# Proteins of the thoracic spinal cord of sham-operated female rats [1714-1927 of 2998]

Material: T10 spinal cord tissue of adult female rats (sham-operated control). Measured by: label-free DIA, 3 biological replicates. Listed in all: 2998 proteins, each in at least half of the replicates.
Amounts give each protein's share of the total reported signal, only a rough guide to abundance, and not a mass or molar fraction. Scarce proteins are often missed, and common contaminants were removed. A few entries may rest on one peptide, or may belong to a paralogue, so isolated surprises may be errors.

| Rank | Gene | Accession | Protein | Abundance (ppm) | Found in |
| --- | --- | --- | --- | --- | --- |
| 1714 | Ephx2 | P80299 | Bifunctional epoxide hydrolase 2 | 58 | 3/3 |
| 1715 | Pdcl3 | Q4KLJ8 | Phosducin-like protein 3 | 58 | 3/3 |
| 1716 | Entpd2 | O35795 | Ectonucleoside triphosphate diphosphohydrolase 2 | 58 | 3/3 |
| 1717 | Fubp1 | Q32PX7 | Far upstream element-binding protein 1 | 58 | 3/3 |
| 1718 | S100a11 | Q6B345 | Protein S100-A11 | 58 | 3/3 |
| 1719 | Psip1 | Q812D1 | PC4 and SFRS1-interacting protein | 58 | 3/3 |
| 1720 | Crbn | Q56AP7 | Protein cereblon | 58 | 3/3 |
| 1721 | Usp46 | F1M625 | Ubiquitin carboxyl-terminal hydrolase 46 | 58 | 3/3 |
| 1722 | Tbc1d2 | B5DFA1 | TBC1 domain family member 2A | 58 | 3/3 |
| 1723 | Aox3 | Q5QE80 | Aldehyde oxidase 3 | 58 | 3/3 |
| 1724 | Cacna2d2 | Q8CFG6 | Voltage-dependent calcium channel subunit alpha-2/delta-2 | 57 | 3/3 |
| 1725 | Aplp2 | P15943 | Amyloid beta precursor like protein 2 | 57 | 3/3 |
| 1726 | Ncln | Q5XIA1 | BOS complex subunit NCLN | 57 | 3/3 |
| 1727 | Naprt | Q6XQN1 | Nicotinate phosphoribosyltransferase | 57 | 3/3 |
| 1728 | Ap3m2 | P53678 | AP-3 complex subunit mu-2 | 57 | 3/3 |
| 1729 | Mbnl2 | F2Z3T4 | Muscleblind-like protein 2 | 57 | 3/3 |
| 1730 | Magoh | Q27W02 | Protein mago nashi homolog | 57 | 3/3 |
| 1731 | Vti1a | Q9JI51 | Vesicle transport through interaction with t-SNAREs homolog 1A | 57 | 3/3 |
| 1732 | Them6 | Q5XIE1 | Protein THEM6 | 57 | 3/3 |
| 1733 | Ensa | P60841 | Alpha-endosulfine | 57 | 2/3 |
| 1734 | Dpp10 | Q6Q629 | Inactive dipeptidyl peptidase 10 | 57 | 3/3 |
| 1735 | Hmgb2 | P52925 | High mobility group protein B2 | 57 | 3/3 |
| 1736 | Myo5a | Q9QYF3 | Unconventional myosin-Va | 56 | 3/3 |
| 1737 | Slc15a2 | Q63424 | Solute carrier family 15 member 2 | 56 | 3/3 |
| 1738 | Celf1 | Q4QQT3 | CUGBP Elav-like family member 1 | 56 | 3/3 |
| 1739 | Stx8 | Q9Z2Q7 | Syntaxin-8 | 56 | 3/3 |
| 1740 | Retsat | Q8VHE9 | All-trans-retinol 13,14-reductase | 56 | 3/3 |
| 1741 | Crabp1 | P62966 | Cellular retinoic acid-binding protein 1 | 56 | 3/3 |
| 1742 | Ublcp1 | Q5FWT7 | Ubiquitin-like domain-containing CTD phosphatase 1 | 56 | 3/3 |
| 1743 | Tmed2 | Q63524 | Transmembrane emp24 domain-containing protein 2 | 56 | 3/3 |
| 1744 | Gsk3a | P18265 | Glycogen synthase kinase-3 alpha | 56 | 3/3 |
| 1745 | Serpina6 | P31211 | Corticosteroid-binding globulin | 56 | 3/3 |
| 1746 | Eif3c | B5DFC8 | Eukaryotic translation initiation factor 3 subunit C | 56 | 3/3 |
| 1747 | Trappc1 | Q2KMM2 | Trafficking protein particle complex subunit 1 | 56 | 3/3 |
| 1748 | Aif1 | P55009 | Allograft inflammatory factor 1 | 56 | 2/3 |
| 1749 | Tsg101 | Q6IRE4 | Tumor susceptibility gene 101 protein | 56 | 3/3 |
| 1750 | Llgl1 | Q8K4K5 | Lethal(2) giant larvae protein homolog 1 | 56 | 3/3 |
| 1751 | Pip4k2c | O88370 | Phosphatidylinositol 5-phosphate 4-kinase type-2 gamma | 56 | 3/3 |
| 1752 | Nf1 | P97526 | Neurofibromin | 56 | 3/3 |
| 1753 | Rab3gap1 | P69735 | Rab3 GTPase-activating protein catalytic subunit | 56 | 3/3 |
| 1754 | Spp1 | P08721 | Osteopontin | 56 | 3/3 |
| 1755 | Bdh2 | D4A1J4 | Dehydrogenase/reductase SDR family member 6 | 55 | 3/3 |
| 1756 | Pdk1 | Q63065 | [Pyruvate dehydrogenase (acetyl-transferring)] kinase isozyme 1, mitochondrial | 55 | 3/3 |
| 1757 | Plxna3 | D3ZPX4 | Plexin-A3 | 55 | 3/3 |
| 1758 | Ggt7 | Q99MZ4 | Glutathione hydrolase 7 | 55 | 3/3 |
| 1759 | Gatm | P50442 | Glycine amidinotransferase, mitochondrial | 55 | 3/3 |
| 1760 | Sec13 | Q5XFW8 | Protein SEC13 homolog | 55 | 3/3 |
| 1761 | Katnal1 | Q5XIK7 | Katanin p60 ATPase-containing subunit A-like 1 | 55 | 3/3 |
| 1762 | Fam234a | Q5M7W6 | Protein FAM234A | 55 | 3/3 |
| 1763 | Gnai3 | P08753 | Guanine nucleotide-binding protein G(i) subunit alpha-3 | 55 | 3/3 |
| 1764 | Ftl1 | P02793 | Ferritin light chain 1 | 55 | 3/3 |
| 1765 | Dcn | Q01129 | Decorin | 55 | 3/3 |
| 1766 | P4ha1 | P54001 | Prolyl 4-hydroxylase subunit alpha-1 | 55 | 3/3 |
| 1767 | Rab12 | P35284 | Ras-related protein Rab-12 | 55 | 3/3 |
| 1768 | Myh3 | P12847 | Myosin-3 | 55 | 3/3 |
| 1769 | Pi4ka | O08662 | Phosphatidylinositol 4-kinase alpha | 55 | 3/3 |
| 1770 | Akt1 | P47196 | RAC-alpha serine/threonine-protein kinase | 55 | 3/3 |
| 1771 | Csad | Q64611 | Cysteine sulfinic acid decarboxylase | 55 | 3/3 |
| 1772 | Emc2 | B0BNG0 | ER membrane protein complex subunit 2 | 54 | 3/3 |
| 1773 | Dhcr24 | Q5BQE6 | Delta(24)-sterol reductase | 54 | 3/3 |
| 1774 | Vps36 | P0C0A2 | Vacuolar protein-sorting-associated protein 36 | 54 | 3/3 |
| 1775 | Prkaa1 | P54645 | 5'-AMP-activated protein kinase catalytic subunit alpha-1 | 54 | 3/3 |
| 1776 | Lgmn | Q9R0J8 | Legumain | 54 | 3/3 |
| 1777 | Dcakd | Q6AY55 | Dephospho-CoA kinase domain-containing protein | 54 | 3/3 |
| 1778 | Kpna1 | P83953 | Importin subunit alpha-5 | 54 | 3/3 |
| 1779 | Fam3c | Q810F4 | Protein FAM3C | 54 | 3/3 |
| 1780 | Prrt1 | Q6MG82 | Proline-rich transmembrane protein 1 | 54 | 3/3 |
| 1781 | Ablim2 | Q6KC51 | Actin-binding LIM protein 2 | 54 | 3/3 |
| 1782 | Sgpl1 | Q8CHN6 | Sphingosine-1-phosphate lyase 1 | 54 | 3/3 |
| 1783 | Memo1 | Q4QQR9 | Protein MEMO1 | 54 | 3/3 |
| 1784 | Nudt9 | Q5XIG0 | ADP-ribose pyrophosphatase, mitochondrial | 54 | 3/3 |
| 1785 | Tmem43 | Q5XIP9 | Transmembrane protein 43 | 54 | 3/3 |
| 1786 | Abcb8 | Q5RKI8 | Mitochondrial potassium channel ATP-binding subunit | 54 | 3/3 |
| 1787 | Coq7 | Q63619 | NADPH-dependent 3-demethoxyubiquinone 3-hydroxylase, mitochondrial | 54 | 3/3 |
| 1788 | Cmas | P69060 | N-acylneuraminate cytidylyltransferase | 54 | 3/3 |
| 1789 | Fhit | Q9JIX3 | Bis(5'-adenosyl)-triphosphatase | 54 | 3/3 |
| 1790 | S100a3 | P62819 | Protein S100-A3 | 54 | 2/3 |
| 1791 | Mogs | O88941 | Mannosyl-oligosaccharide glucosidase | 54 | 3/3 |
| 1792 | Hspa13 | O35162 | Heat shock 70 kDa protein 13 | 54 | 3/3 |
| 1793 | Tmed5 | Q6AXN3 | Transmembrane emp24 domain-containing protein 5 | 54 | 3/3 |
| 1794 | Brsk2 | D3ZML2 | Serine/threonine-protein kinase BRSK2 | 54 | 3/3 |
| 1795 | Acsl4 | O35547 | Long-chain-fatty-acid--CoA ligase 4 | 53 | 3/3 |
| 1796 | Pde1b | Q01066 | Dual specificity calcium/calmodulin-dependent 3',5'-cyclic nucleotide phosphodiesterase 1B | 53 | 2/3 |
| 1797 | Fuca1 | P17164 | Tissue alpha-L-fucosidase | 53 | 3/3 |
| 1798 | C1qc | P31722 | Complement C1q subcomponent subunit C | 53 | 3/3 |
| 1799 | Nubp2 | Q68FS1 | Cytosolic Fe-S cluster assembly factor NUBP2 | 53 | 3/3 |
| 1800 | Rbmx | Q4V898 | RNA-binding motif protein, X chromosome | 53 | 3/3 |
| 1801 | Npy | P07808 | Pro-neuropeptide Y | 53 | 2/3 |
| 1802 | Yipf4 | Q5M7T4 | Protein YIPF4 | 53 | 3/3 |
| 1803 | Bloc1s2 | Q32WR5 | Biogenesis of lysosome-related organelles complex-1 subunit 2 | 53 | 3/3 |
| 1804 | Cttn | Q66HL2 | Src substrate cortactin | 53 | 3/3 |
| 1805 | Glrb | P20781 | Glycine receptor subunit beta | 53 | 3/3 |
| 1806 | Septin1 | Q5EB96 | Septin-1 | 52 | 3/3 |
| 1807 | Srsf6 | G3V6S8 | Serine/arginine-rich splicing factor 6 | 52 | 3/3 |
| 1808 | Brsk1 | B2DD29 | Serine/threonine-protein kinase BRSK1 | 52 | 2/3 |
| 1809 | Cdc42ep1 | A1A5P0 | Cdc42 effector protein 1 | 52 | 3/3 |
| 1810 | Wdr77 | Q4QR85 | Methylosome protein WDR77 | 52 | 3/3 |
| 1811 | Rpl28 | P17702 | Large ribosomal subunit protein eL28 | 52 | 3/3 |
| 1812 | Vamp5 | Q9Z2J5 | Vesicle-associated membrane protein 5 | 52 | 3/3 |
| 1813 | Ptgr1 | P97584 | Prostaglandin reductase 1 | 52 | 3/3 |
| 1814 | Vti1b | P58200 | Vesicle transport through interaction with t-SNAREs homolog 1B | 52 | 3/3 |
| 1815 | Parva | Q9HB97 | Alpha-parvin | 52 | 3/3 |
| 1816 | Opcml | P32736 | Opioid-binding protein/cell adhesion molecule | 52 | 3/3 |
| 1817 | Rraga | Q63486 | Ras-related GTP-binding protein A | 52 | 3/3 |
| 1818 | Slc29a3 | Q80WK7 | Equilibrative nucleoside transporter 3 | 52 | 3/3 |
| 1819 | Lyrm7 | B4F7A1 | Complex III assembly factor LYRM7 | 52 | 3/3 |
| 1820 | Stam2 | Q5XHY7 | Signal transducing adapter molecule 2 | 52 | 3/3 |
| 1821 | Snph | B5DF41 | Syntaphilin | 52 | 3/3 |
| 1822 | Atcay | Q1M168 | Caytaxin | 52 | 3/3 |
| 1823 | Gna12 | Q63210 | Guanine nucleotide-binding protein subunit alpha-12 | 52 | 3/3 |
| 1824 | Rpl39 | P62893 | Large ribosomal subunit protein eL39 | 51 | 3/3 |
| 1825 | Pcna | P04961 | Proliferating cell nuclear antigen | 51 | 3/3 |
| 1826 | Rpl36a | P83883 | Large ribosomal subunit protein eL42 | 51 | 3/3 |
| 1827 | C4 | P08649 | Complement C4 | 51 | 3/3 |
| 1828 | Snf8 | Q5RK19 | Vacuolar-sorting protein SNF8 | 51 | 3/3 |
| 1829 | Hsd17b7 | Q62904 | 3-keto-steroid reductase/17-beta-hydroxysteroid dehydrogenase 7 | 51 | 3/3 |
| 1830 | Vamp7 | Q9JHW5 | Vesicle-associated membrane protein 7 | 51 | 3/3 |
| 1831 | Wasf1 | Q5BJU7 | Actin-binding protein WASF1 | 51 | 3/3 |
| 1832 | Cfap36 | Q4V8E4 | Cilia- and flagella-associated protein 36 | 51 | 3/3 |
| 1833 | Cacna2d1 | P54290 | Voltage-dependent calcium channel subunit alpha-2/delta-1 | 51 | 3/3 |
| 1834 | Cavin3 | Q9Z1H9 | Caveolae-associated protein 3 | 51 | 3/3 |
| 1835 | Nln | P42676 | Neurolysin, mitochondrial | 51 | 3/3 |
| 1836 | Ppp2r2d | P56932 | Serine/threonine-protein phosphatase 2A 55 kDa regulatory subunit B delta isoform | 51 | 3/3 |
| 1837 | Mavs | Q66HG9 | Mitochondrial antiviral-signaling protein | 51 | 3/3 |
| 1838 | Ogt | P56558 | UDP-N-acetylglucosamine--peptide N-acetylglucosaminyltransferase 110 kDa subunit | 51 | 3/3 |
| 1839 | Gripap1 | Q9JHZ4 | GRIP1-associated protein 1 | 51 | 3/3 |
| 1840 | Adcyap1 | P13589 | Pituitary adenylate cyclase-activating polypeptide | 51 | 3/3 |
| 1841 | Uqcc2 | B5DFN3 | Ubiquinol-cytochrome-c reductase complex assembly factor 2 | 51 | 2/3 |
| 1842 | Adap2 | Q9JK15 | Arf-GAP with dual PH domain-containing protein 2 | 51 | 3/3 |
| 1843 | Rps24 | P62850 | Small ribosomal subunit protein eS24 | 51 | 3/3 |
| 1844 | Syt7 | Q62747 | Synaptotagmin-7 | 51 | 3/3 |
| 1845 | Mertk | P57097 | Tyrosine-protein kinase Mer | 50 | 3/3 |
| 1846 | Stxbp5 | Q9WU70 | Syntaxin-binding protein 5 | 50 | 3/3 |
| 1847 | Plaat3 | P53817 | Phospholipase A and acyltransferase 3 | 50 | 3/3 |
| 1848 | Fxr1 | Q5XI81 | RNA-binding protein FXR1 | 50 | 3/3 |
| 1849 | Sardh | Q64380 | Sarcosine dehydrogenase, mitochondrial | 50 | 3/3 |
| 1850 | Fam98a | Q5FWT1 | Protein FAM98A | 50 | 3/3 |
| 1851 | Ide | P35559 | Insulin-degrading enzyme | 50 | 3/3 |
| 1852 | Igsf11 | Q5U2P2 | Immunoglobulin superfamily member 11 | 50 | 3/3 |
| 1853 | Eif3a | Q1JU68 | Eukaryotic translation initiation factor 3 subunit A | 50 | 3/3 |
| 1854 | Rpl29 | P25886 | Large ribosomal subunit protein eL29 | 50 | 3/3 |
| 1855 | Lmf2 | A1L1J9 | Lipase maturation factor 2 | 50 | 3/3 |
| 1856 | Crabp2 | P51673 | Cellular retinoic acid-binding protein 2 | 50 | 3/3 |
| 1857 | Pi4k2a | Q99M64 | Phosphatidylinositol 4-kinase type 2-alpha | 50 | 3/3 |
| 1858 | Retreg2 | Q3MHU5 | Reticulophagy regulator 2 | 50 | 3/3 |
| 1859 | Gale | P18645 | UDP-glucose 4-epimerase | 50 | 3/3 |
| 1860 | Timm44 | O35094 | Mitochondrial import inner membrane translocase subunit TIM44 | 50 | 3/3 |
| 1861 | Cx3cl1 | O55145 | Fractalkine | 50 | 3/3 |
| 1862 | Rnf141 | Q6IV57 | RING finger protein 141 | 50 | 3/3 |
| 1863 | Coq5 | Q4G064 | 2-methoxy-6-polyprenyl-1,4-benzoquinol methylase, mitochondrial | 50 | 3/3 |
| 1864 | Vwa5a | Q75WE7 | von Willebrand factor A domain-containing protein 5A | 50 | 3/3 |
| 1865 | Camkv | Q63092 | CaM kinase-like vesicle-associated protein | 50 | 3/3 |
| 1866 | Prune1 | Q6AYG3 | Exopolyphosphatase PRUNE1 | 50 | 3/3 |
| 1867 | Akap7 | Q6JP77 | A-kinase anchor protein 7 isoforms delta and gamma | 50 | 3/3 |
| 1868 | Copb1 | P23514 | Coatomer subunit beta | 50 | 3/3 |
| 1869 | Srprb | Q4FZX7 | Signal recognition particle receptor subunit beta | 50 | 3/3 |
| 1870 | Stk24 | B0LT89 | Serine/threonine-protein kinase 24 | 50 | 3/3 |
| 1871 | Preb | Q9WTV0 | Guanine nucleotide-exchange factor SEC12 | 50 | 3/3 |
| 1872 | Pcyt1b | Q9QZC4 | Choline-phosphate cytidylyltransferase B | 49 | 3/3 |
| 1873 | Crym | Q9QYU4 | Ketimine reductase mu-crystallin | 49 | 3/3 |
| 1874 | Bgn | P47853 | Biglycan | 49 | 3/3 |
| 1875 | Pam | P14925 | Peptidylglycine alpha-amidating monooxygenase | 49 | 3/3 |
| 1876 | Sqle | P52020 | Squalene monooxygenase | 49 | 3/3 |
| 1877 | Adprh | Q02589 | ADP-ribosylhydrolase ARH1 | 49 | 3/3 |
| 1878 | Ppat | P35433 | Amidophosphoribosyltransferase | 49 | 3/3 |
| 1879 | Map1s | P0C5W1 | Microtubule-associated protein 1S | 49 | 3/3 |
| 1880 | Lrpap1 | Q99068 | Alpha-2-macroglobulin receptor-associated protein | 49 | 3/3 |
| 1881 | Tbce | Q5FVQ9 | Tubulin-specific chaperone E | 49 | 3/3 |
| 1882 | Ache | P37136 | Acetylcholinesterase | 49 | 3/3 |
| 1883 | Strn | P70483 | Striatin | 49 | 3/3 |
| 1884 | Wdr7 | Q9ERH3 | WD repeat-containing protein 7 | 49 | 3/3 |
| 1885 | Plaa | P54319 | Phospholipase A-2-activating protein | 49 | 3/3 |
| 1886 | Oga | Q8VIJ5 | Protein O-GlcNAcase | 49 | 3/3 |
| 1887 | Dstyk | Q6XUX2 | Dual serine/threonine and tyrosine protein kinase | 49 | 3/3 |
| 1888 | Abr | A0A0G2JTR4 | Active breakpoint cluster region-related protein | 49 | 3/3 |
| 1889 | Sae1 | Q6AXQ0 | SUMO-activating enzyme subunit 1 | 49 | 3/3 |
| 1890 | Acbd5 | A0FKI7 | Acyl-CoA-binding domain-containing protein 5 | 49 | 3/3 |
| 1891 | Eif3i | B0BNA7 | Eukaryotic translation initiation factor 3 subunit I | 49 | 3/3 |
| 1892 | Numbl | A1L1I3 | Numb-like protein | 48 | 3/3 |
| 1893 | Spcs3 | Q568Z4 | Signal peptidase complex subunit 3 | 48 | 2/3 |
| 1894 | Aarsd1 | Q5XI97 | Alanyl-tRNA editing protein Aarsd1 | 48 | 3/3 |
| 1895 | Coro7 | O35828 | Coronin-7 | 48 | 3/3 |
| 1896 | Mark3 | Q8VHF0 | MAP/microtubule affinity-regulating kinase 3 | 48 | 3/3 |
| 1897 | Git1 | Q9Z272 | ARF GTPase-activating protein GIT1 | 48 | 3/3 |
| 1898 | Impdh2 | E9PU28 | Inosine-5'-monophosphate dehydrogenase 2 | 48 | 3/3 |
| 1899 | Hbs1l | Q6AXM7 | HBS1-like protein | 48 | 3/3 |
| 1900 | Exoc7 | O54922 | Exocyst complex component 7 | 48 | 3/3 |
| 1901 | Ube4a | Q6P7A2 | Ubiquitin conjugation factor E4 A | 48 | 3/3 |
| 1902 | Nucks1 | Q9EPJ0 | Nuclear ubiquitous casein and cyclin-dependent kinase substrate 1 | 48 | 3/3 |
| 1903 | Smad3/Smad2 | P84025 | Mothers against decapentaplegic homolog 3 | 48 | 3/3 |
| 1904 | Tsnax | Q9JHB5 | Translin-associated protein X | 48 | 3/3 |
| 1905 | Amacr | P70473 | Alpha-methylacyl-CoA racemase | 48 | 3/3 |
| 1906 | Fbxo6 | Q923V4 | F-box only protein 6 | 47 | 3/3 |
| 1907 | Acaca | P11497 | Acetyl-CoA carboxylase 1 | 47 | 3/3 |
| 1908 | Scpep1 | Q920A6 | Retinoid-inducible serine carboxypeptidase | 47 | 3/3 |
| 1909 | Slc7a1 | P30823 | High affinity cationic amino acid transporter 1 | 47 | 3/3 |
| 1910 | Pitpnm1 | Q5U2N3 | Membrane-associated phosphatidylinositol transfer protein 1 | 47 | 3/3 |
| 1911 | Wls | Q6P689 | Protein wntless homolog | 47 | 3/3 |
| 1912 | Ptp4a2 | Q6P9X4 | Protein tyrosine phosphatase type IVA 2 | 47 | 3/3 |
| 1913 | Vps45 | O08700 | Vacuolar protein sorting-associated protein 45 | 47 | 3/3 |
| 1914 | Nenf | Q6IUR5 | Neudesin | 47 | 3/3 |
| 1915 | Ufm1 | Q5BJP3 | Ubiquitin-fold modifier 1 | 47 | 3/3 |
| 1916 | Cspg4 | Q00657 | Chondroitin sulfate proteoglycan 4 | 47 | 3/3 |
| 1917 | Nudcd2 | Q5M823 | NudC domain-containing protein 2 | 47 | 3/3 |
| 1918 | Naxd | D4AAT7 | ATP-dependent (S)-NAD(P)H-hydrate dehydratase | 47 | 3/3 |
| 1919 | Necab2 | F1LQY6 | N-terminal EF-hand calcium-binding protein 2 | 47 | 3/3 |
| 1920 | Nrn1 | O08957 | Neuritin | 47 | 3/3 |
| 1921 | Ppm1e | Q80Z30 | Protein phosphatase 1E | 47 | 3/3 |
| 1922 | Farsa | Q505J8 | Phenylalanine--tRNA ligase alpha subunit | 47 | 3/3 |
| 1923 | Eif2b2 | Q62818 | Translation initiation factor eIF2B subunit beta | 47 | 3/3 |
| 1924 | Ttc19 | D4A6D7 | Tetratricopeptide repeat protein 19, mitochondrial | 46 | 3/3 |
| 1925 | Man2c1 | P21139 | Alpha-mannosidase 2C1 | 46 | 3/3 |
| 1926 | Icam1 | Q00238 | Intercellular adhesion molecule 1 | 46 | 3/3 |
| 1927 | Plpp1 | O08564 | Phospholipid phosphatase 1 | 46 | 3/3 |